Dorsal root ganglion proteome of adult male mice 14 days after spared nerve injury versus sham surgery

The spared nerve injury model cuts and ligates the tibial and common peroneal branches of the sciatic nerve, leaving the sural branch intact, and produces lasting pain hypersensitivity. Whole L3–L5 dorsal root ganglia, which contain sensory neuron cell bodies together with satellite glia, macrophages and vessels, were collected from 12-week-old males two weeks after injury or sham surgery.

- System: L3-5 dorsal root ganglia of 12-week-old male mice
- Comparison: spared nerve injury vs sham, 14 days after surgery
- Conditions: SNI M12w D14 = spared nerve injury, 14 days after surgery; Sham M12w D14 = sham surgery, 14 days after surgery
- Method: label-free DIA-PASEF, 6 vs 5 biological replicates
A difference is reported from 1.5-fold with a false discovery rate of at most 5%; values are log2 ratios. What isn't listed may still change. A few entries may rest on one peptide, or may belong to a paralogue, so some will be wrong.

Of 9576 proteins compared, 17 were higher and 7 lower in “SNI M12w D14” than in “Sham M12w D14”.

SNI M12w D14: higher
- Gap43: +1.3, 6/6 agree, q=0.002
- Tnc: +1.2, 6/6 agree, q=0.002
- Tmem127: +0.9, 6/6 agree, q=0.05
- Arg2: +0.9, 6/6 agree, q=0.02
- C1qa: +0.9, 6/6 agree, q=0.002
- Sez6l: +0.8, 6/6 agree, q=0.03
- Rasgrf2: +0.8, 6/6 agree, q=0.001
- Pde1a: +0.8, 6/6 agree, q=0.002
- Cyp1b1: +0.8, 6/6 agree, q=0.03
- Fyb1: +0.7, 6/6 agree, q=0.02
- Tnik: +0.7, 6/6 agree, q=0.003
- Mpeg1: +0.7, 6/6 agree, q=0.002
- C1qc: +0.7, 6/6 agree, q=0.005
- Flrt3: +0.6, 6/6 agree, q=0.002
- C1qb: +0.6, 6/6 agree, q=0.002
- Mvp: +0.6, 6/6 agree, q=0.01
- Ahr: +0.6, 6/6 agree, q=0.01

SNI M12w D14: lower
- Ggact: -0.8, 6/6 agree, q=0.003
- Arl6ip1: -0.8, 6/6 agree, q=0.01
- Rnf7: -0.7, 6/6 agree, q=0.04
- Htr3a: -0.7, 5/5 agree, q=0.03
- Vstm2l: -0.6, 6/6 agree, q=0.03
- Fstl1: -0.6, 6/6 agree, q=0.04
- Rimkla: -0.6, 6/6 agree, q=0.002

Gap43 and tenascin lead the increases, and Sez6l and Flrt3 also rise, reflecting the growth program of injured sensory neurons. Complement C1q subunits and Mpeg1 mark macrophages in the ganglion. The serotonin receptor subunit 5-HT3A is lower after injury.